## Trichomonas vaginalis TVAG_104250 (Hydrogenosomal membrane protein Hmp35)

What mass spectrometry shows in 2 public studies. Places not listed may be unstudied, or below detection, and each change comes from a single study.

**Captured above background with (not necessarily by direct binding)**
  HA-Porin2 pull-down vs wild-type control pull-down [anti-HA pull-downs from Trichomonas vaginalis T1 cells]: 100x (n=3)
  HA-tagged TVAG_061900 pull-down vs untagged parent strain [anti-HA pull-downs from isolated hydrogenosomes of Trichomonas vaginalis]: 10x (n=3)
  HA-tagged TVAG_370860 pull-down vs untagged parent strain [anti-HA pull-downs from isolated hydrogenosomes of Trichomonas vaginalis]: 5.4x (n=3)